Ubiquitin-conjugating enzyme E2 Z (Ube2z) in Mus musculus

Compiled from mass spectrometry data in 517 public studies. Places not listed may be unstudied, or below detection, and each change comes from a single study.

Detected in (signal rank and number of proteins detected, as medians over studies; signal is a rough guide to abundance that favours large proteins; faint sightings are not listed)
- hepatoma cells | #680 of 8600 (1 study)
- E0771 cells | #820 of 6000 (1 study)
- late 2-cell embryo | #800 of 5200 (2 studies, 740 to 850)
- pancreatic epithelial cells | #850 of 5400 (1 study)
- late 1-cell embryo | #840 of 5200 (2 studies, 780 to 900)
- cortical astrocytes | #960 of 6500 (1 study)
- MII oocytes | #860 of 5200 (3 studies, 800 to 1400)
- spinal cord stem cell cultures | #1200 of 7700 (1 study)
- podocytes | #1200 of 7400 (1 study)
- small cell lung cancer cells | #1100 of 5700 (1 study)
- MEF cells | #1100 of 5100 (1 study)
- CGR8 cells | #1200 of 6000 (1 study)
- pancreatic cancer organoids | #1100 of 5100 (1 study)
- CLU177 cells | #1000 of 4100 (1 study)
- mIMCD-3 cells | #1100 of 5100 (2 studies, 940 to 1400)
- LLC cells | #1200 of 5500 (1 study)
- ovary | #1400 of 6900 (2 studies, 1100 to 1700)
- midbrain | #1200 of 5100 (1 study)
- cultured microglia | #1500 of 7000 (1 study)
- thoracic aorta | #1600 of 7900 (1 study)
- kidney glomerulus | #1700 of 8800 (1 study)
- IMG microglial cells | #1600 of 7700 (2 studies, 1100 to 2100)
- calvarial osteoblasts | #1300 of 4800 (1 study)
- NSC-34 cells | #1400 of 6300 (1 study)
- posterior presomitic mesoderm | #1600 of 7400 (1 study)
- BMA3.1A7 cells | #1400 of 5500 (1 study)
- pancreatic cancer cells | #1600 of 7100 (1 study)
- 8-cell embryo | #1200 of 3900 (2 studies, 860 to 1500)
- Hepa 1-6 cells | #1500 of 6100 (2 studies, 1000 to 2000)
- N9 microglia | #1500 of 6300 (1 study)
- neural progenitor cells | #1300 of 4600 (2 studies, 1100 to 1600)
- embryo | #1400 of 5400 (2 studies, 1400 to 1500)
- γδT17 cells | #1500 of 6100 (1 study)
- spinal cord macrophages | #1800 of 8400 (1 study)
- anterior presomitic mesoderm | #1700 of 7500 (1 study)
- somites | #1700 of 7500 (1 study)
- nucleus pulposus | #1300 of 4300 (1 study)
- ML-1 cells | #1700 of 7000 (1 study)
- spinal cord | #1500 of 5400 (2 studies, 1400 to 1600)
- RIL-175 cells | #880 of 1900 (1 study)
- Neuro-2a cells | #1700 of 6900 (3 studies, 1400 to 3700)
- MPC3 cells | #1000 of 2500 (1 study)
- Paneth cells (Mus musculus with Salmonella enterica) | #1400 of 4600 (1 study)
- C2C12 myotubes | #1300 of 3700 (4 studies, 1100 to 3800)
- lens fiber cells | #1000 of 2300 (1 study)
- B16 cells | #1600 of 5600 (1 study)
- natural killer cells | #1500 of 4600 (2 studies, 1000 to 1900)
- activated splenocytes | #1500 of 5000 (1 study)
- cerebellum | #1700 of 6300 (6 studies, 1500 to 2700)
- spermatocytes | #1800 of 7000 (1 study)
- CD4+ T cells | #1800 of 7100 (7 studies, 1500 to 3100)
- J774A.1 cells | #1700 of 5900 (1 study)
- bEnd.3 cells | #1600 of 5300 (2 studies, 1400 to 1800)
- AML12 cells | #1400 of 4100 (3 studies, 1400 to 2500)
- olfactory bulb | #1500 of 4800 (2 studies, 1300 to 1700)
- primary myoblasts | #1700 of 6000 (1 study)
- morula | #1400 of 4300 (2 studies, 980 to 1900)
- C2C12 cells | #1800 of 6100 (2 studies, 970 to 2500)
- embryonic fibroblasts | #1700 of 5500 (23 studies, middle half 1500 to 1900)
- gastruloids | #1600 of 5000 (1 study)
- Paneth cells | #1500 of 4600 (1 study)
- pericytes | #1600 of 5000 (1 study)
- peripheral nerve | #1200 of 2900 (1 study)
- liver sinusoidal endothelial cells | #1900 of 6500 (1 study)
- skin fibroblasts | #1700 of 5400 (1 study)
- head | #1800 of 5800 (1 study)
- sperm | #1600 of 4600 (2 studies, 1300 to 1900)
- LM3 cells | #1800 of 5800 (1 study)
- tenocytes | #1900 of 6200 (1 study)
- microglia | #1900 of 6100 (8 studies, middle half 1600 to 2300)
- thymus | #2200 of 7800 (3 studies, 2000 to 2300)
- stomach | #2100 of 7700 (3 studies, 1600 to 3400)
- Hoxb8-derived macrophages | #1800 of 5100 (2 studies, 1300 to 2300)
- cancer-associated fibroblasts | #1800 of 5500 (1 study)
- primary neurons | #2400 of 9200 (1 study)
- naive CD4+ T cells | #1600 of 4200 (2 studies, 1500 to 1700)
- embryonic stem cells | #1800 of 5000 (23 studies, middle half 1300 to 2000)
- cytotoxic T cells | #2000 of 6600 (5 studies, 1800 to 3900)
- oocytes and preimplantation embryos | #1300 of 2600 (1 study)
- cardiac outflow tract | #2000 of 6200 (1 study)
- testis | #2100 of 6600 (6 studies, 1400 to 2400)
- retinal progenitor cells | #1800 of 4700 (1 study)
- neural stem cells | #2000 of 6200 (2 studies, 1500 to 2600)
- lung neutrophils | #1700 of 4200 (1 study)
- nucleus accumbens | #1900 of 5400 (1 study)
- muscle stem cells | #2000 of 5900 (2 studies, 1200 to 2800)
- activated B cells | #2300 of 7800 (2 studies, 1800 to 2800)
- fibroblasts | #2100 of 6400 (2 studies, 1800 to 2400)
- gastric epithelial cells | #1700 of 4400 (1 study)
- sciatic nerve | #2000 of 5500 (6 studies, 1200 to 2100)
- leukemia stem cells | #2100 of 6100 (2 studies, 1900 to 2200)
- hypothalamus | #2100 of 6200 (6 studies, 1800 to 4500)
- bone marrow-derived macrophages | #2100 of 6200 (8 studies, middle half 1800 to 2200)
- oocytes | #1600 of 3600 (4 studies, 740 to 1900)
- NCU10K cells | #1600 of 3600 (1 study)
- paw skin | #2200 of 6900 (2 studies, 2000 to 2500)
- gonadal white adipocytes | #2300 of 7600 (1 study)
- skeletal muscle | #1900 of 5200 (4 studies, 1500 to 4000)
- preosteoclasts | #2000 of 5600 (1 study)
- peritoneal mast cells | #1800 of 4700 (1 study)
- NIH-3T3 cells | #1900 of 5300 (6 studies, 1700 to 3400)
- spermatogonia | #2100 of 5900 (2 studies, 1600 to 2600)
- macrophages | #2000 of 5500 (2 studies, 1900 to 2100)
- epididymal white adipose tissue | #2100 of 6200 (3 studies, 2000 to 2600)
- muscle-tendon junction | #1600 of 3400 (1 study)
- glomeruli | #2700 of 9700 (1 study)
- spinal cord neural stem cells | #2000 of 5400 (1 study)
- iKras PDAC cells | #2000 of 5100 (1 study)
- retina | #1900 of 4800 (7 studies, 930 to 2500)
- lineage-negative bone marrow cells | #1700 of 4000 (1 study)
- Ba/F3 cells | #2000 of 5300 (2 studies, 1900 to 2100)
- mast cells | #2200 of 6600 (1 study)
- bone marrow | #2400 of 7600 (2 studies, 2300 to 2500)
- RAW264.7 cells | #2000 of 5300 (3 studies, 1500 to 2200)
- subcutaneous white adipose tissue | #2200 of 6100 (3 studies, 2200 to 4100)
- lung tumor-derived cells | #1300 of 2000 (1 study)
- MH22a cells | #2200 of 6300 (1 study)
- spleen | #2500 of 7800 (8 studies, middle half 2200 to 2700)
- peritoneal macrophages | #2300 of 6800 (1 study)
- intestine | #2500 of 7600 (3 studies, 1800 to 2700)
- CD8+ T cells | #2300 of 6700 (12 studies, middle half 1900 to 2500)
- mammary tumor cells | #1500 of 2800 (2 studies, 1200 to 1800)
- full-grown oocytes | #1600 of 3400 (1 study)
- forearm bone | #2300 of 6400 (1 study)
- B16-F10 cells | #2500 of 7400 (1 study)
- AML cells | #2100 of 5600 (1 study)
- dorsal root ganglion | #2500 of 7900 (3 studies, 2000 to 3300)
- lung adenocarcinoma cells | #2100 of 5500 (1 study)
- neocortex | #2100 of 5100 (1 study)
- T cells | #2400 of 6800 (2 studies, 1600 to 3200)
- femur | #2300 of 6200 (1 study)
- pancreas | #2500 of 7400 (2 studies, 2200 to 2800)
- lens | #1600 of 3100 (2 studies, 1400 to 1800)
- bone marrow inflammatory monocytes | #2400 of 6700 (1 study)
- reticulocytes | #1300 of 2000 (1 study)
- pelvis | #2300 of 6100 (1 study)
- 1-cell embryo | #1500 of 2500 (1 study)
- spleen B cells | #2300 of 5900 (2 studies, 2100 to 2400)
- lung | #2400 of 6600 (11 studies, middle half 1800 to 2800)
- visceral adipose tissue | #2400 of 6300 (2 studies, 2300 to 2500)
- intestinal epithelial cells | #2500 of 7300 (1 study)
- colon epithelial cells | #2500 of 6800 (3 studies, 2300 to 3200)
- subcutaneous adipose tissue | #2300 of 6200 (2 studies, 2300 to 2400)
- reprogrammed hepatocytes | #1800 of 3800 (1 study)
- brain | #2300 of 5900 (28 studies, middle half 1900 to 3000)
- colon (Mus musculus with Citrobacter rodentium) | #2100 of 4700 (1 study)
- blastocyst | #2000 of 4400 (3 studies, 1500 to 2900)
- neural retina | #2400 of 6200 (2 studies, 2000 to 2800)
- blood progenitor cells | #2800 of 8300 (1 study)
- Pfa1 cells | #2000 of 4100 (1 study)
- hippocampus | #2200 of 5000 (28 studies, middle half 1700 to 2600)
- colon | #2400 of 6100 (6 studies, 1300 to 3400)
- prefrontal cortex | #2300 of 5600 (4 studies, 1800 to 3100)
- right ventricle | #2200 of 4900 (3 studies, 2100 to 2900)
- left atrium | #2300 of 5500 (1 study)
- cerebral cortex | #2400 of 5600 (12 studies, middle half 2300 to 2600)
- cortical neurons | #2300 of 5500 (7 studies, 940 to 2900)
- blood basophils | #1900 of 3700 (1 study)
- kidney medullary cells | #2000 of 4200 (1 study)
- cortex | #2300 of 5400 (2 studies, 1800 to 2800)
- lung fibroblasts | #2700 of 7100 (1 study)
- pluripotent stem cells | #2600 of 7000 (1 study)
- peritoneal exudate cells | #2200 of 4700 (1 study)
- immortalized bone marrow-derived macrophages | #2300 of 5100 (3 studies, 1900 to 2800)
- jejunum | #2400 of 5400 (3 studies, 2200 to 3600)
- hippocampal neurons | #2700 of 7300 (2 studies, 1600 to 3800)
- thalamus | #3000 of 8800 (1 study)
- GT1-7 cells | #2000 of 3700 (1 study)
- cardiac endothelial cells | #1500 of 2100 (1 study)
- BV-2 cells | #2500 of 6200 (3 studies, 2300 to 3300)
- round spermatids | #2500 of 6100 (2 studies, 2000 to 3000)
- left ventricle | #2200 of 4900 (4 studies, 2200 to 3000)
- alveolar type 2 cells | #2000 of 3700 (1 study)
- corpus callosum | #2400 of 5100 (2 studies, 2000 to 2700)
- bone marrow pro/pre-B cells | #2100 of 4200 (1 study)
- inhibitory forebrain neurons | #2000 of 3800 (1 study)
- cortical thymic epithelial cells | #1800 of 2900 (1 study)
- submandibular gland | #2100 of 3900 (1 study)
- intestinal organoids | #2500 of 5300 (2 studies, 2400 to 2600)
- gastrocnemius muscle | #2300 of 4700 (2 studies, 1900 to 2800)
- activated CD4+ T cells | #2300 of 4400 (1 study)
- embryo head | #2900 of 7400 (1 study)
- striatum | #2600 of 5700 (7 studies, 1300 to 3600)
- sublingual gland | #2100 of 3900 (1 study)
- rectus femoris muscle | #1800 of 2700 (1 study)
- kidney | #2700 of 6300 (14 studies, middle half 2300 to 3000)
- prostate | #1900 of 3100 (2 studies, 1900 to 2000)
- Th17 cells | #2400 of 4600 (2 studies, 1900 to 2800)
- liver | #2600 of 5700 (51 studies, middle half 2300 to 3000)
- naive CD8+ T cells | #2400 of 4700 (2 studies, 2100 to 2700)
- MutuDC cells | #2800 of 6400 (1 study)
- bone marrow monocytes | #2300 of 4100 (1 study)
- pre-B cells | #2000 of 3100 (1 study)
- lymph node T cells | #3000 of 7000 (1 study)
- bone marrow-derived dendritic cells | #2000 of 3200 (1 study)
- immortalized macrophages | #2500 of 4900 (1 study)
- soleus muscle | #2500 of 4800 (5 studies, 1800 to 3100)
- pancreatic islets | #3100 of 7200 (4 studies, 2000 to 3500)
- MIN6 cells | #3400 of 8300 (1 study)
- B cells | #3100 of 6800 (2 studies, 1800 to 4300)
- calvaria | #2500 of 4600 (1 study)
- heart | #2700 of 4900 (12 studies, middle half 2300 to 2800)
- tendon | #2300 of 3600 (1 study)
- blood myeloid cells | #3000 of 6000 (1 study)
- aorta | #2600 of 4600 (2 studies, 2200 to 2900)
- adipose tissue | #3100 of 6500 (1 study)
- glomerulus | #2800 of 5300 (2 studies, 2400 to 3100)
- bone marrow neutrophils | #2400 of 4000 (3 studies, 1900 to 2600)
- heart left ventricle | #2700 of 5000 (3 studies, 2700 to 2800)
- lung tumor | #2700 of 5000 (2 studies, 2500 to 2900)
- cortico-hippocampal neurons | #2400 of 3800 (1 study)
- marginal zone B cells | #2700 of 4900 (1 study)
- Th2 cells | #3300 of 7200 (2 studies, 2500 to 4100)
- splenic marginal zone B cells | #2700 of 4900 (1 study)
- spleen T cells | #2300 of 3300 (1 study)
- right atrium | #2900 of 5500 (2 studies, 2700 to 3200)
- forebrain excitatory neurons | #2700 of 4700 (1 study)
- cortical neurons (Mus musculus with West Nile virus) | #2800 of 4800 (1 study)
- hematopoietic progenitor cells | #3300 of 6600 (1 study)
- small intestine | #3100 of 6000 (2 studies)
- embryonic cerebral cortex | #3200 of 6200 (2 studies, 2900 to 3500)
- cortical cultures | #2700 of 4200 (1 study)
- brown adipose tissue | #3100 of 5300 (4 studies, 1400 to 3500)
- large intestine | #3600 of 7300 (1 study)
- cortical cultures (Mus musculus with Human alphaherpesvirus 1) | #2700 of 4100 (1 study)
- preCFU-E bone marrow progenitors | #2900 of 4400 (1 study)
- diaphragm | #3400 of 6100 (1 study)
- mammary xenograft tumor (Homo sapiens with Mus musculus) | #3900 of 8100 (1 study)
- glomerular endothelial cells | #2800 of 4000 (1 study)
- preMegE bone marrow progenitors | #2900 of 4200 (1 study)
- hepatocytes | #3800 of 7100 (2 studies, 3000 to 4500)
- T-cell blasts | #2900 of 4100 (1 study)
- kidney tubules | #3500 of 6100 (2 studies, 3100 to 3900)
- brain endothelial cells | #3200 of 4900 (4 studies, 2100 to 4600)
- splenic red pulp macrophages | #3600 of 6400 (1 study)
- small intestine epithelium | #3200 of 4900 (1 study)
- proximal colon | #3600 of 5900 (1 study)
- distal colon | #3600 of 6000 (1 study)
- dentate gyrus | #3200 of 4700 (1 study)
- ileum | #3600 of 6100 (1 study)
- gonadal adipose tissue | #3800 of 6400 (1 study)
- cardiomyocytes | #3600 of 5800 (2 studies, 3500 to 3700)
- colon epithelium (Mus musculus with Citrobacter rodentium) | #4100 of 6300 (1 study)
- forebrain | #5200 of 7600 (1 study)

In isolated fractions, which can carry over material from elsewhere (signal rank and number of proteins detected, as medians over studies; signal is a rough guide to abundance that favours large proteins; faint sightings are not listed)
- lung, nuclear extract | #440 of 7400 (1 study)
- kidney, nuclear extract | #500 of 7200 (1 study)
- liver, nuclear extract | #820 of 6500 (1 study)
- small intestinal epithelial cells, cytosol | #1000 of 4900 (1 study)
- bone marrow, cytoplasm | #1300 of 7300 (1 study)
- hepatic stellate cells, cytosol | #840 of 3100 (1 study)
- mesothelial cells, cytosol | #1100 of 4200 (1 study)
- cortical neuron neurites, neurites | #1200 of 4500 (1 study)
- stem cells, chromatin | #1300 of 4300 (1 study)
- hippocampus, cytosol | #1900 of 7800 (1 study)
- cerebral cortex, cytosol | #2100 of 8200 (1 study)
- gonadal white adipocytes, culture medium | #2000 of 6900 (1 study)
- brain microvessels, microvascular fragments | #2300 of 9100 (1 study)
- bone marrow, membranes | #2600 of 8900 (1 study)

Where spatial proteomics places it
- cytosol | E14TG2a cells
- cytoplasm | liver

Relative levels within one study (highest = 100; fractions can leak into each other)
- brain 100, kidney 60, liver 57
- 4-cell embryo 100, MII oocytes 96, late 1-cell embryo 92, late 2-cell embryo 92, down to blastocyst 48
- cultured microglia 100, microglia 91, BV-2 cells 48
- spleen 100, bone marrow 94, brain 87, lung 85, down to liver 34
- fractions of neural stem cells: whole 100, cytosol 89, nucleus 28

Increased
- Citrobacter rodentium infection (14 days) vs uninfected, in epithelial Dhps-deleted mice — isolated colonic epithelial cells of mice — 4.2-fold (n=3)
- C. rodentium-attached vs non-attached cells, wild-type infection at 6 dpi — EpCAM+ colonic epithelial cells sorted from distal colon of C57BL/6 mice — 2.5-fold (n=3)
- C. rodentium-attached vs non-attached cells, CRM12 infection at 6 dpi — EpCAM+ colonic epithelial cells sorted from distal colon of C57BL/6 mice — 1.9-fold (n=3)
- RDEB vs wild type, 3-4 weeks old — forepaws of mice — 3.3-fold (n=3)
- high-fat diet-induced obesity vs chow-fed control — inguinal white adipose tissue of adult male C57BL/6J mice — 1.5-fold (n=5)
- long-acting glucagon analogue vs vehicle, chow diet — liver of mice — 1.6-fold (n=4)
- Neisseria OMVs (50 µg/mL, 24 h) vs PBS — mouse macrophages in culture — 1.8-fold (n=3)
- IgE, IL-4 and IL-33 vs untreated — cultured primary mouse mast cells — 1.8-fold (n=4)
- postnatal day 15 vs day 10 — oocytes isolated from mouse ovaries — 2.1-fold (n=6)

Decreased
- trametinib plus nintedanib (7 days) vs untreated — secreted proteins in concentrated culture supernatant of mouse 9091 pancreatic cancer cells — 1.5-fold (n=3)
- blastocyst vs full-grown oocyte — blastocysts from C57BL/6J female x PWK/PhJ male mice, cultured in vitro from 8-cell embryos vs full-grown oocytes of C57BL/6J female mice — 3.3-fold (n=2)
- mTOR inhibitor (5 days) vs normal E4.5 — single pre-implantation mouse embryos — 2.1-fold (n=4)
- CYLD-deficient vs wild-type, day 3 of reprogramming — mouse embryonic fibroblasts and early iPSC colonies during reprogramming with Yamanaka factors — 2.1-fold (n=3)
- CYLD-deficient vs wild-type, day 4 of reprogramming — mouse embryonic fibroblasts and early iPSC colonies during reprogramming with Yamanaka factors — 2.3-fold (n=3)
- mTOR inhibitor (48 h) vs untreated — mouse E14 embryonic stem cells — 1.6-fold (n=3)
- hypoxia (10% O2) 48 h vs normoxia — mouse HL-1 cardiomyocyte cells — 1.9-fold (n=3)

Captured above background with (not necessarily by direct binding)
- 10 µM sterculic acid vs vehicle, both after 100 ng/mL LPS for 24 h — streptavidin pull-downs of biotin-tetrazine clicked proteins from mouse DC2.4 dendritic cells — 2.1-fold (n=3)
- hydroxylamine-treated vs no-hydroxylamine control, untreated cells — acyl-biotin exchange pull-downs from immortalized mouse bone marrow-derived macrophages — quantified only in untreated HA+ (n=3)
- hydroxylamine-treated vs no-hydroxylamine control, LPS-stimulated cells — acyl-biotin exchange pull-downs from immortalized mouse bone marrow-derived macrophages — 4.5-fold (n=3)

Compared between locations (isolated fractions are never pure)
- brain capillary fraction vs whole brain lysate — Mus musculus — quantified only in whole brain (n=4)
- nuclear extract vs cytosolic fraction — fractions of E14 mouse embryonic stem cells — 16-fold lower (n=2)
- kidney vs brain — Mus musculus — 1.7-fold lower (n=2)
- kidney vs brain — Mus musculus — 1.4-fold lower (n=2)
- kidney vs liver, ZT4 — Mus musculus nuclear extract — 1.9-fold higher (n=3)
- kidney vs liver, ZT7 — Mus musculus nuclear extract — 2.1-fold higher (n=3)
- liver vs brain — Mus musculus — 1.8-fold lower (n=2)
- lung vs liver, ZT7 — Mus musculus nuclear extract — 1.9-fold higher (n=3)
- nucleus vs whole cell input — mouse neural stem cells — 3.6-fold lower (n=4)
- nucleus vs cytosol — mouse neural stem cells — 3.2-fold lower (n=4)

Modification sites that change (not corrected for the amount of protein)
- S353 phosphorylation (Q3UE37): TNF vs untreated, both insulin-stimulated — mouse 3T3-L1 adipocytes differentiated in culture — 2.1-fold higher (n=4)
- Y280 phosphotyrosine (Q3UE37): Fgfr2 lacking exon 18 vs full-length Fgfr2 — mouse NMuMG mammary epithelial cells stably expressing the indicated construct — quantified only in Fgfr2-dE18 (n=3)